Caenorhabditis elegans skr-2 – Skp1-related protein [G5EDD8]

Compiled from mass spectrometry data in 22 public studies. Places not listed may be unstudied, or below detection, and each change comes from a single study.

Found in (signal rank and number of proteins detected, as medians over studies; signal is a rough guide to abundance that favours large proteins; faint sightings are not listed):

- whole animal [rank 1400 of 4300 (3 studies, 1300 to 1600)]
- whole organism [rank 1500 of 4500 (5 studies, 880 to 2700)]
- whole body [rank 1600 of 5100 (5 studies, 1100 to 2900)]
- embryo [rank 990 of 1900 (1 study)]
- adult worm [rank 1100 of 2100 (1 study)]
- young adult [rank 2100 of 4900 (3 studies, 620 to 2400)]
- gonad [rank 1600 of 2500 (1 study)]

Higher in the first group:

- adult day 10 vs adult day 1 [single whole adult Caenorhabditis elegans worms]: 1.7× (n=10)
- adult day 10 vs adult day 5 [single whole adult Caenorhabditis elegans worms]: 1.6× (n=10)
- lin-52(n771) mutant vs wild type, both mock-treated [whole L1 larvae of Caenorhabditis elegans]: 2× (n=5)
- lin-52(n771) mutant vs wild type, both UV-B irradiated (60 mJ/cm2, 6 h) [whole L1 larvae of Caenorhabditis elegans]: 2.2× (n=5)

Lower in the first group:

- day 6 vs day 0, wild type [insoluble protein aggregates from Caenorhabditis elegans]: quantified only in wt D0 (n=3)

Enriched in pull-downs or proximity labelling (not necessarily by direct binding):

- TurboID::PRG-1 pull-down vs TurboID::PIE-1 3'UTR control [TurboID proximity-labelling pull-downs from adult Caenorhabditis elegans]: 3.4× (n=3)

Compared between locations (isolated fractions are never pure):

- gonad vs intestine, tissue pooled from five worms [Caenorhabditis elegans]: 3.4× higher (n=4)